Title: Arabidopsis thaliana At3g49725 (GTP-binding protein At3g49725, chloroplastic)

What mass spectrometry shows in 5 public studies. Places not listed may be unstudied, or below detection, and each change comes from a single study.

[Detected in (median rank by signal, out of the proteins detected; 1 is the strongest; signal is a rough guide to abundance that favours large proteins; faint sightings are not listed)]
mature pollen: no. 1300 of 3700 (1 study)
seed: no. 4300 of 7800 (1 study)

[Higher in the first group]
seedlings of Arabidopsis thaliana bes1-D mutant | 150 mM NaCl for 2 days vs untreated, in bes1-D | 4.3-fold (n=3)
8-day-old dark-grown seedlings of Arabidopsis thaliana | lon1-1 mutant vs wild type Col-0 | 2.2-fold (n=3)
Arabidopsis thaliana plants | nitrogen starvation vs control with nitrogen, in atg5 knockout | quantified only in atg5 N starvation (n=4)

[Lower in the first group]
Arabidopsis thaliana Col-0 plants | carbon starvation vs control with carbon | 2-fold (n=4)
Arabidopsis thaliana plants | carbon starvation vs control with carbon, in atg5 knockout | 2.5-fold (n=4)
Arabidopsis thaliana plants | carbon starvation vs control with carbon, in atg8 nine-gene mutant | 3.2-fold (n=4)